Protein content of mouse liver measured by GeLC-MS spectral counting (1 to 467 of 3271)

Liver from healthy mice was extracted, run on SDS-PAGE, digested in gel slices and analysed by LC-MS/MS, with proteins ranked by matched spectra. Hepatocytes detoxify ammonia through the urea cycle, metabolise lipids and xenobiotics, and secrete most plasma proteins.

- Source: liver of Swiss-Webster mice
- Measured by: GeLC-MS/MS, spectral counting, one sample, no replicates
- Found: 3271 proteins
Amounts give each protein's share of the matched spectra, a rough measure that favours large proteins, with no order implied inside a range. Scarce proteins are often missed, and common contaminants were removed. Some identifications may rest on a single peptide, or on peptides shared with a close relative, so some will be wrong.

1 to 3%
Carbamoyl-phosphate synthase [ammonia], mitochondrial (Cps1).

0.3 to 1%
3-ketoacyl-CoA thiolase, mitochondrial (Acaa2); Alcohol dehydrogenase 1 (Adh1); Albumin (Alb); Cytosolic 10-formyltetrahydrofolate dehydrogenase (Aldh1l1); Fructose-bisphosphate aldolase B (Aldob); Argininosuccinate synthase (Ass1); Complement C3 (C3); Catalase (Cat); Cytoplasmic dynein 1 heavy chain 1 (Dync1h1); Elongation factor 2 (Eef2); Fatty acid synthase (Fasn); Putative uncharacterized protein (Hba-a2); Hemoglobin subunit beta-1 (Hbb-b1); Hemoglobin subunit beta-2 (Hbb-b2); Heat shock protein HSP 90-beta (Hsp90ab1); Endoplasmin (Hsp90b1); 60 kDa heat shock protein, mitochondrial (Hspd1); Prolow-density lipoprotein receptor-related protein 1 (Lrp1); Myosin-9 (Myh9); Putative uncharacterized protein (Pcx); Ribosome-binding protein 1 (Rrbp1); Talin-1 (Tln1); Serotransferrin (Trf).

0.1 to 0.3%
hypothetical protein LOC74148 (1300001I01Rik); Alanyl-tRNA synthetase, cytoplasmic (Aars); Alpha-aminoadipic semialdehyde synthase, mitochondrial (Aass); Bile salt export pump (Abcb11); 3-ketoacyl-CoA thiolase A, peroxisomal (Acaa1a); Acetyl-CoA carboxylase 1 (Acaca); Acetyl-CoA carboxylase 2 (Acacb); Very long-chain specific acyl-CoA dehydrogenase, mitochondrial (Acadvl); Acetyl-CoA acetyltransferase, mitochondrial (Acat1); ATP-citrate synthase (Acly); Cytoplasmic aconitate hydratase (Aco1); Aconitate hydratase, mitochondrial (Aco2); Peroxisomal acyl-coenzyme A oxidase 1 (Acox1); Long-chain-fatty-acid--CoA ligase 1 (Acsl1); Acyl-coenzyme A synthetase ACSM1, mitochondrial (Acsm1); Actin, alpha skeletal muscle (Acta1); Actin, cytoplasmic 1 (Actb).
Alcohol dehydrogenase class-3 (Adh5); amylo-1,6-glucosidase, 4-alpha-glucanotransferase (Agl); Adenosylhomocysteinase (Ahcy); AHNAK nucleoprotein isoform 1 (Ahnak); Adenylate kinase 2, mitochondrial (Ak2); Estradiol 17 beta-dehydrogenase 5 (Akr1c6); Aldehyde dehydrogenase, mitochondrial (Aldh2); Delta-1-pyrroline-5-carboxylate dehydrogenase, mitochondrial (Aldh4a1); Aldehyde oxidase 3 (Aox3); AP-2 complex subunit beta (Ap2b1); Apolipoprotein B-100 (Apob); Arginase-1 (Arg1); Sodium/potassium-transporting ATPase subunit alpha-1 (Atp1a1); Sarcoplasmic/endoplasmic reticulum calcium ATPase 2 (Atp2a2); ATP synthase subunit alpha, mitochondrial (Atp5a1); ATP synthase subunit beta, mitochondrial (Atp5b); Putative uncharacterized protein (AU018778).
cDNA sequence BC021614, isoform CRA_b (BC021614); D-beta-hydroxybutyrate dehydrogenase, mitochondrial (Bdh1); Betaine--homocysteine S-methyltransferase 1 (Bhmt); Multifunctional protein CAD (Cad); Calreticulin (Calr); Calnexin (Canx); Carbonic anhydrase 3 (Car3); Carboxylesterase 3 (Ces3); Ces6; Clathrin heavy chain 1 (Cltc); Coatomer subunit alpha (Copa); Coatomer subunit beta (Copb1); Coatomer subunit beta' (Copb2); Murinoglobulin-2 (Cpamd8); Carnitine O-palmitoyltransferase 1, liver isoform (Cpt1a); Bifunctional ATP-dependent dihydroxyacetone kinase/FAD-AMP lyase (cyclizing) (Dak); DNA damage-binding protein 1 (Ddb1).
Dimethylglycine dehydrogenase, mitochondrial (Dmgdh); Dipeptidyl peptidase 4 (Dpp4); Dihydropyrimidine dehydrogenase [NADP(+)] (Dpyd); Elongation factor 1-alpha 1 (Eef1a1); Epidermal growth factor receptor (Egfr); Peroxisomal bifunctional enzyme (Ehhadh); Eukaryotic translation initiation factor 3 subunit A (Eif3a); Eukaryotic translation initiation factor 4 gamma 1 (Eif4g1); Bifunctional epoxide hydrolase 2 (Ephx2); Bifunctional aminoacyl-tRNA synthetase (Eprs); Electron transfer flavoprotein subunit alpha, mitochondrial (Etfa); Fatty acid-binding protein, liver (Fabp1); Fumarylacetoacetase (Fah); Fructose-1,6-bisphosphatase 1 (Fbp1); Fibrinogen alpha chain (Fga); Filamin-A (Flna); Filamin-B (Flnb).
Fibronectin (Fn1); Ferritin heavy chain (Fth1); Ferritin light chain 2 (Ftl2); Neutral alpha-glucosidase AB (Ganab); GCN1 general control of amino-acid synthesis 1-like 1 (Gcn1l1); Glycine dehydrogenase (decarboxylating), mitochondrial (Gldc); Glutamate dehydrogenase 1, mitochondrial (Glud1); similar to Glyceraldehyde-3-phosphate dehydrogenase (Gm3200); esterase 31-like isoform 1 (Gm4738); golgi autoantigen, golgin subfamily b, macrogolgin 1 (Golgb1); Aspartate aminotransferase, mitochondrial (Got2); Glycerol-3-phosphate dehydrogenase [NAD(+)], cytoplasmic (Gpd1); Glutathione S-transferase A3 (Gsta3); Glutathione S-transferase Mu 1 (Gstm1); Glutathione S-transferase Mu 2 (Gstm2); Maleylacetoacetate isomerase (Gstz1); 2-hydroxyacyl-CoA lyase 1 (Hacl1).
Hydroxyacyl-coenzyme A dehydrogenase, mitochondrial (Hadh); Trifunctional enzyme subunit alpha, mitochondrial (Hadha); Vigilin (Hdlbp); Hydroxymethylglutaryl-CoA synthase, mitochondrial (Hmgcs2); 4-hydroxyphenylpyruvate dioxygenase (Hpd); 3-hydroxyacyl-CoA dehydrogenase type-2 (Hsd17b10); Peroxisomal multifunctional enzyme type 2 (Hsd17b4); Heat shock protein HSP 90-alpha (Hsp90aa1); Heat shock 70 kDa protein 4 (Hspa4); Endoplasmic reticulum chaperone BiP (Hspa5); Heat shock cognate 71 kDa protein (Hspa8); Stress-70 protein, mitochondrial (Hspa9); E3 ubiquitin-protein ligase HUWE1 (Huwe1); Hypoxia up-regulated protein 1 (Hyou1); Isocitrate dehydrogenase [NADP] cytoplasmic (Idh1); Indolethylamine N-methyltransferase (Inmt); Ring finger protein 213 (IPI00761611).
Ras GTPase-activating-like protein IQGAP2 (Iqgap2); Leucyl-tRNA synthetase, cytoplasmic (Lars); L-lactate dehydrogenase A chain (Ldha); Lon protease homolog, mitochondrial (Lonp1); Leucine-rich PPR motif-containing protein, mitochondrial (Lrpprc); Microtubule-actin cross-linking factor 1 (Macf1); S-adenosylmethionine synthase isoform type-1 (Mat1a); Malate dehydrogenase, mitochondrial (Mdh2); C-1-tetrahydrofolate synthase, cytoplasmic (Mthfd1); Microsomal triglyceride transfer protein large subunit (Mttp); Murinoglobulin-1 (Mug1); NADH-ubiquinone oxidoreductase 75 kDa subunit, mitochondrial (Ndufs1); Nucleoside diphosphate kinase B (Nme2); NAD(P) transhydrogenase, mitochondrial (Nnt); 2-oxoglutarate dehydrogenase complex component E1 (Ogdh); 5-oxoprolinase (Oplah); Ornithine transcarbamylase, mitochondrial (Otc).
Protein disulfide-isomerase (P4hb); Propionyl-CoA carboxylase alpha chain, mitochondrial (Pcca); Protein disulfide-isomerase A3 (Pdia3); Protein disulfide-isomerase A4 (Pdia4); Phosphoglycerate kinase 1 (Pgk1); NADPH--cytochrome P450 reductase (Por); Peroxiredoxin-1 (Prdx1); 26S proteasome non-ATPase regulatory subunit 1 (Psmd1); Glycogen phosphorylase, liver form (Pygl); Pregnancy zone protein (Pzp); Regucalcin (Rgn); Dolichyl-diphosphooligosaccharide--protein glycosyltransferase subunit 2 (Rpn2); Sarcosine dehydrogenase, mitochondrial (Sardh); Sterol carrier protein 2 (Scp2); Succinate dehydrogenase [ubiquinone] flavoprotein subunit, mitochondrial (Sdha); SEC14-like protein 2 (Sec14l2); Protein transport protein Sec31A (Sec31a).
Serine protease inhibitor A3K (Serpina3k); ADP/ATP translocase 1 (Slc25a4); Long-chain fatty acid transport protein 2 (Slc27a2); Staphylococcal nuclease domain-containing protein 1 (Snd1); Sorbitol dehydrogenase (Sord); Spectrin alpha chain, brain (Spna2); Transketolase (Tkt); Triosephosphate isomerase (Tpi1); Tubulin alpha-1A chain (Tuba1a); Tubulin beta-2B chain (Tubb2b); Ubiquitin-like modifier-activating enzyme 1 (Uba1); E3 ubiquitin-protein ligase UBR4 (Ubr4); UDP-glucose:glycoprotein glucosyltransferase 1 (Ugcgl1); Urocanate hydratase (Uroc1); General vesicular transport factor p115 (Uso1); Ubiquitin carboxyl-terminal hydrolase 9X (Usp9x); utrophin (Utrn).
Vinculin (Vcl); Transitional endoplasmic reticulum ATPase (Vcp); Intermembrane lipid transfer protein VPS13C (Vps13c).

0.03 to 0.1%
Uncharacterized protein KIAA0564 homolog (1300010F03Rik); Putative uncharacterized protein (2610016E04Rik); Phenazine biosynthesis-like domain-containing protein 2 (3110049J23Rik); Ester hydrolase C11orf54 homolog (4931406C07Rik); Arylacetamide deacetylase (Aadac); Phospholipid-transporting ATPase ABCA1 (Abca1); ATP-binding cassette sub-family C member 6 (Abcc6); ATP-binding cassette sub-family D member 3 (Abcd3); Long-chain specific acyl-CoA dehydrogenase, mitochondrial (Acadl); Medium-chain specific acyl-CoA dehydrogenase, mitochondrial (Acadm); Short-chain specific acyl-CoA dehydrogenase, mitochondrial (Acads); Acetyl-CoA acetyltransferase, cytosolic (Acat2); Peroxisomal acyl-coenzyme A oxidase 2 (Acox2); Medium-chain acyl-CoA ligase ACSF2, mitochondrial (Acsf2); Long-chain-fatty-acid--CoA ligase 5 (Acsl5); Alpha-actinin-4 (Actn4); Adenosine kinase (Adk); Apoptosis-inducing factor 1, mitochondrial (Aifm1); Alcohol dehydrogenase (Akr1a4); Aldo-keto reductase family 1, member C14, isoform CRA_b (Akr1c14); Aldo-keto reductase family 1 member D1 (Akr1d1); Delta-aminolevulinic acid dehydratase (Alad); Aldehyde dehydrogenase 1A1 (Aldh1a1); Aldehyde dehydrogenase, cytosolic 1 (Aldh1a7); Methylmalonate-semialdehyde/malonate-semialdehyde dehydrogenase [acylating], mitochondrial (Aldh6a1); Alpha-aminoadipic semialdehyde dehydrogenase (Aldh7a1); 2-aminomuconic semialdehyde dehydrogenase (Aldh8a1); Aminopeptidase N (Anpep).
Annexin A6 (Anxa6); AP-1 complex subunit beta-1 (Ap1b1); Acylamino-acid-releasing enzyme (Apeh); Apolipoprotein A-I (Apoa1); ADP-ribosylation factor 2 (Arf2); Argininosuccinate lyase (Asl); Phospholipid-transporting ATPase 11C (Atp11c); Sodium/potassium-transporting ATPase subunit alpha-3 (Atp1a3); ATP synthase subunit b, mitochondrial (Atp5f1); ATP synthase subunit d, mitochondrial (Atp5h); Putative uncharacterized protein (BC006779); 2-oxoisovalerate dehydrogenase subunit alpha, mitochondrial (Bckdha); Dual E2 ubiquitin-conjugating enzyme/E3 ubiquitin-protein ligase BIRC6 (Birc6); Flavin reductase (NADPH) (Blvrb); Serine hydrolase BPHL (Bphl); Brain protein 44 (Brp44); Uncharacterized protein KIAA0090 (C230096C10Rik); Complement C4-B (C4b); Cullin-associated NEDD8-dissociated protein 1 (Cand1); Carbonyl reductase [NADPH] 1 (Cbr1); Cystathionine beta-synthase (Cbs); T-complex protein 1 subunit gamma (Cct3); T-complex protein 1 subunit eta (Cct7); T-complex protein 1 subunit theta (Cct8); Carboxylesterase 5, isoform CRA_b (Ces5); Complement factor H (Cfh); Catechol O-methyltransferase (Comt1); Putative uncharacterized protein (Copg).
Cytochrome c oxidase subunit 2 (COX2); Ceruloplasmin (Cp); Oxygen-dependent coproporphyrinogen-III oxidase, mitochondrial (Cpox); Carnitine O-palmitoyltransferase 2, mitochondrial (Cpt2); Peroxisomal carnitine O-octanoyltransferase (Crot); Exportin-2 (Cse1l); Cutaneous T-cell lymphoma-associated antigen 5 homolog (Ctage5); Catenin alpha-1 (Ctnna1); Catenin beta-1 (Ctnnb1); Catenin delta-1 (Ctnnd1); Cathepsin D (Ctsd); NADH-cytochrome b5 reductase 3 (Cyb5r3); Cytochrome c1, heme protein, mitochondrial (Cyc1); Cytochrome c, somatic (Cycs); Cytochrome P450 2A12 (Cyp2a12); Cytochrome P450 2C40 (Cyp2c40); Cytochrome P450 2C54 (Cyp2c54); Cytochrome P450 2C70 (Cyp2c70); Cytochrome P450 2E1 (Cyp2e1); Cytochrome P450 2F2 (Cyp2f2); Dolichyl-diphosphooligosaccharide--protein glycosyltransferase 48 kDa subunit (Ddost); D-dopachrome decarboxylase (Ddt); 2,4-dienoyl-CoA reductase [(3E)-enoyl-CoA-producing], mitochondrial (Decr1); 2-oxoadipate dehydrogenase complex component E1 (Dhtkd1); Dihydrolipoyl dehydrogenase, mitochondrial (Dld); Dynamin-2 (Dnm2); Dipeptidyl peptidase 3 (Dpp3); Dihydropyrimidinase (Dpys).
Dihydropyrimidinase-related protein 2 (Dpysl2); Desmoplakin (Dsp); Destrin (Dstn); Dysferlin (Dysf); Enoyl-CoA hydratase, mitochondrial (Echs1); Elongation factor 1-gamma (Eef1g); Eukaryotic translation initiation factor 3 subunit B (Eif3b); Eukaryotic translation initiation factor 3 subunit C (Eif3c); Eukaryotic initiation factor 4A-I (Eif4a1); Eukaryotic translation initiation factor 5A-1 (Eif5a); Epoxide hydrolase 1 (Ephx1); Endoplasmic reticulum aminopeptidase 1 (Erap1); Liver carboxylesterase N (Es1); Liver carboxylesterase 31 (Es31); S-formylglutathione hydrolase (Esd); Electron transfer flavoprotein subunit beta (Etfb); Electron transfer flavoprotein-ubiquinone oxidoreductase, mitochondrial (Etfdh); Fatty acid-binding protein 5 (Fabp5); Fermitin family homolog 2 (Fermt2); Fibrinogen beta chain (Fgb); Fibrinogen gamma chain (Fgg); Fumarate hydratase, mitochondrial (Fh1); Flavin-containing monooxygenase 1 (Fmo1); Formimidoyltransferase-cyclodeaminase (Ftcd); Ferritin light chain 1 (Ftl1); Guanidinoacetate N-methyltransferase (Gamt); Trifunctional purine biosynthetic protein adenosine-3 (Gart); Glutaryl-CoA dehydrogenase, mitochondrial (Gcdh).
Glutamate--cysteine ligase catalytic subunit (Gclc); Rab GDP dissociation inhibitor beta (Gdi2); Lactoylglutathione lyase (Glo1); Glutamine synthetase (Glul); Glycine N-acyltransferase (Glyat); Transmembrane emp24 domain-containing protein 2 (Gm10698); Translationally-controlled tumor protein (Gm14456); 60S ribosomal protein L5 (Gm15500); Guanine nucleotide-binding protein subunit beta-2-like 1 (Gnb2l1); Glycine N-methyltransferase (Gnmt); Glucosamine 6-phosphate N-acetyltransferase (Gnpnat1); Aspartate aminotransferase, cytoplasmic (Got1); Glycerol-3-phosphate dehydrogenase, mitochondrial (Gpd2); Synaptic glycoprotein SC2 (Gpsn2); Glutathione peroxidase 1 (Gpx1); Glyoxylate reductase/hydroxypyruvate reductase (Grhpr); Glutathione S-transferase kappa 1 (Gstk1); Glutathione S-transferase theta-1 (Gstt1); Glycogen [starch] synthase, liver (Gys2); GDH/6PGL endoplasmic bifunctional protein (H6pd); 3-hydroxyanthranilate 3,4-dioxygenase (Haao); Trifunctional enzyme subunit beta, mitochondrial (Hadhb); Histidine ammonia-lyase (Hal); 2-Hydroxyacid oxidase 1 (Hao1); Heme-binding protein 1 (Hebp1); E3 ubiquitin-protein ligase HECTD1 (Hectd1); Homogentisate 1,2-dioxygenase (Hgd); Hydroxymethylglutaryl-CoA lyase, mitochondrial (Hmgcl).
Heterogeneous nuclear ribonucleoprotein K (Hnrnpk); Heterogeneous nuclear ribonucleoprotein U (Hnrnpu); Hemopexin (Hpx); Ribonuclease UK114 (Hrsp12); 11-beta-hydroxysteroid dehydrogenase 1 (Hsd11b1); Heat shock protein 105 kDa (Hsph1); Huntingtin (Htt); Isoleucyl-tRNA synthetase, cytoplasmic (Iars); Isoleucine--tRNA ligase, mitochondrial (Iars2); Insulin-degrading enzyme (Ide); Isocitrate dehydrogenase [NADP], mitochondrial (Idh2); Cation-independent mannose-6-phosphate receptor (Igf2r); Interferon-inducible GTPase 1 (Iigp1); MICOS complex subunit Mic60 (Immt); 37 kDa protein (IPI00123176); Importin-5 (Ipo5); Importin-7 (Ipo7); Inter-alpha-trypsin inhibitor heavy chain H1 (Itih1); Inter-alpha-trypsin inhibitor heavy chain H2 (Itih2); Inter alpha-trypsin inhibitor, heavy chain 4 (Itih4); Junction plakoglobin (Jup); Glycine N-acyltransferase-like protein Keg1 (Keg1); Ketohexokinase (Khk); kinesin family member 13B (Kif13b); Importin subunit beta-1 (Kpnb1); Cytosol aminopeptidase (Lap3); Mitochondrial proton/calcium exchanger protein (Letm1); Galectin-9 (Lgals9).
Alpha-enolase (LOC100044223); flavin containing monooxygenase 5 (LOC100046051); ES1 protein homolog, mitochondrial (LOC100046684); ATP synthase subunit O, mitochondrial (LOC100047429); similar to dehydrogenase E1 and transketolase domain containing 1 (LOC639125); Lipopolysaccharide-responsive and beige-like anchor protein (Lrba); Low-density lipoprotein receptor-related protein 2 (Lrp2); Alpha-mannosidase 2 (Man2a1); Amine oxidase [flavin-containing] B (Maob); Methionyl-tRNA synthetase, cytoplasmic (Mars); Methylcrotonoyl-CoA carboxylase subunit alpha, mitochondrial (Mccc1); 40S ribosomal protein SA (mCG_122533); Malate dehydrogenase, cytoplasmic (Mdh1); Methyltransferase-like protein 7B (Mettl7b); Microsomal glutathione S-transferase 1 (Mgst1); Transport and Golgi organization protein 1 homolog (Mia3); MOSC domain-containing protein 2, mitochondrial (Mosc2); 3-mercaptopyruvate sulfurtransferase (Mpst); Moesin (Msn); Serine/threonine-protein kinase mTOR (Mtor); Major vault protein (Mvp); Myb-binding protein 1A (Mybbp1a); Myosin-11 (Myh11); Nucleolin (Ncl); Protein NDRG2 (Ndrg2); NADH dehydrogenase [ubiquinone] 1 alpha subcomplex subunit 9, mitochondrial (Ndufa9); NADH dehydrogenase [ubiquinone] 1 beta subcomplex subunit 7 (Ndufb7); Protein NipSnap homolog 1 (Nipsnap1).
BOS complex subunit NOMO1 (Nomo1); Dihydrodipicolinate synthase-like, mitochondrial (Npl2); Peroxisomal coenzyme A diphosphatase NUDT7 (Nudt7); Nuclear mitotic apparatus protein 1 (Numa1); Phenylalanine-4-hydroxylase (Pah); Parkinson disease protein 7 homolog (Park7); Phosphoenolpyruvate carboxykinase, cytosolic [GTP] (Pck1); Programmed cell death 6-interacting protein (Pdcd6ip); Phosphatidylethanolamine-binding protein 1 (Pebp1); Peroxisomal trans-2-enoyl-CoA reductase (Pecr); Profilin-1 (Pfn1); Phosphoglycerate mutase 1 (Pgam1); Phosphoglucomutase-1 (Pgm1); Membrane-associated progesterone receptor component 1 (Pgrmc1); Prohibitin (Phb); Prohibitin-2 (Phb2); Presequence protease, mitochondrial (Pitrm1); Pyruvate kinase isozymes M1/M2 (Pkm2); Plasminogen (Plg); Purine nucleoside phosphorylase (Pnp1); Inorganic pyrophosphatase (Ppa1); Peptidyl-prolyl cis-trans isomerase A (Ppia); Peptidyl-prolyl cis-trans isomerase B (Ppib); Peroxiredoxin-2 (Prdx2); Peroxiredoxin-5, mitochondrial (Prdx5); Peroxiredoxin-6 (Prdx6); Prolyl endopeptidase (Prep); Proteasome subunit alpha type-6 (Psma6).
Proteasome subunit beta type-5 (Psmb5); Proteasome subunit beta type-8 (Psmb8); 26S proteasome non-ATPase regulatory subunit 2 (Psmd2); Dihydropteridine reductase (Qdpr); Ras-related protein Rab-1A (Rab1); Large ribosomal subunit protein uL14 (Rpl23); Large ribosomal subunit protein uL3 (Rpl3); Dolichyl-diphosphooligosaccharide--protein glycosyltransferase subunit 1 (Rpn1); Small ribosomal subunit protein uS3 (Rps3); Protein transport protein Sec23A (Sec23a); Protein transport protein Sec24A (Sec24a); Sec24 related gene family, member C (Sec24c); SEC24 related gene family, member D (Sec24d); Selenium-binding protein 2 (Selenbp2); Alpha-1-antitrypsin 1-3 (Serpina1c); Serine hydroxymethyltransferase, cytosolic (Shmt1); Electrogenic aspartate/glutamate antiporter SLC25A13, mitochondrial (Slc25a13); Solute carrier family 25 member 3 (Slc25a3); ADP/ATP translocase 2 (Slc25a5); Long-chain fatty acid transport protein 5 (Slc27a5); Solute carrier organic anion transporter family member 1A1 (Slco1a1); Superoxide dismutase [Cu-Zn] (Sod1); Spectrin beta chain, brain 1 (Spnb2); Sepiapterin reductase (Spr); Sulfide:quinone oxidoreductase, mitochondrial (Sqrdl); Stabilin-2 (Stab2); START domain-containing protein 10 (Stard10); Stress-induced-phosphoprotein 1 (Stip1).
Succinate--CoA ligase [ADP-forming] subunit beta, mitochondrial (Sucla2); Succinate--CoA ligase [ADP/GDP-forming] subunit alpha, mitochondrial (Suclg1); Succinate--CoA ligase [GDP-forming] subunit beta, mitochondrial (Suclg2); Sulfotransferase 1A1 (Sult1a1); Transgelin-2 (Tagln2); Transaldolase (Taldo1); Threonyl-tRNA synthetase, cytoplasmic (Tars); Protein-glutamine gamma-glutamyltransferase 2 (Tgm2); Talin-2 (Tln2); Transmembrane emp24 domain-containing protein 10 (Tmed10); Thiopurine S-methyltransferase (Tpmt); Tripeptidyl-peptidase 2 (Tpp2); Heat shock protein 75 kDa, mitochondrial (Trap1); Transcription intermediary factor 1-beta (Trim28); thyroid hormone receptor interactor 11 (Trip11); Trypsin-4 (Try4); Thiosulfate sulfurtransferase (Tst); Elongation factor Tu, mitochondrial (Tufm); Ubiquitin-ribosomal protein eL40 fusion protein (Uba52); UTP--glucose-1-phosphate uridylyltransferase (Ugp2); Putative uncharacterized protein (Ugt2b5); Regulator of nonsense transcripts 1 (Upf1); Cytochrome b-c1 complex subunit 1, mitochondrial (Uqcrc1); Cytochrome b-c1 complex subunit 2, mitochondrial (Uqcrc2); Cytochrome b-c1 complex subunit Rieske, mitochondrial (Uqcrfs1); Ubiquitin carboxyl-terminal hydrolase 5 (Usp5); Valyl-tRNA synthetase (Vars); Non-selective voltage-gated ion channel VDAC1 (Vdac1).
Intermembrane lipid transfer protein VPS13A (Vps13a); Vacuolar protein sorting-associated protein 35 (Vps35); Xanthine dehydrogenase/oxidase (Xdh); Exportin-1 (Xpo1); 14-3-3 protein epsilon (Ywhae); 14-3-3 protein zeta/delta (Ywhaz); Zinc finger ZZ-type and EF-hand domain-containing protein 1 (Zzef1).

Carbamoyl-phosphate synthase 1, the first urea cycle enzyme, is far ahead of everything else, and argininosuccinate synthase also ranks high. Liver metabolic enzymes such as betaine-homocysteine methyltransferase, alcohol dehydrogenase 1, aldolase B, catalase and peroxisomal acyl-CoA oxidase are prominent. Secreted plasma proteins made by hepatocytes (albumin, complement C3, apolipoprotein B-100, murinoglobulin) appear alongside hemoglobin from blood.